Title: mgtE (Magnesium transporter MgtE) in Pseudomonas putida

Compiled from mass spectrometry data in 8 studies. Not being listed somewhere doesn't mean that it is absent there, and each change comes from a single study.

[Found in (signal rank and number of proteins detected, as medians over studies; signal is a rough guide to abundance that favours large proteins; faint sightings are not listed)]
- cultured cells	no. 1200 of 2100 (7 studies, 1100 to 1600)

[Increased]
- engineered Pseudomonas putida KT2440 strain grown in M9 minimal medium; p-coumarate added to D-alanine and L-malate vs D-alanine and L-malate alone: 5.9-fold (n=3)

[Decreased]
- Pseudomonas putida KT2440 strain HGL0496 cultured in M9 glucose medium; isoprenol vs no isoprenol: 3.8-fold (n=3)
- Pseudomonas putida KT2440 strain HGL0500 cultured in M9 glucose medium; isoprenol vs no isoprenol: 4-fold (n=3)
- Pseudomonas putida KT2440 engineered strain 2595; 24 h vs 8 h in tubes: 2.3-fold (n=3)
- Pseudomonas putida KT2440 CRISPRi strains engineered for isoprenol production; CRISPRi PP_0812+PP_0813 vs control strain: 4.2-fold (n=3)

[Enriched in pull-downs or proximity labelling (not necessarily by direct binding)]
- Pseudomonas putida KT2440 cells labeled in situ and enriched on streptavidin; PQQ2 probe vs native PQQ: 2.6-fold (n=4)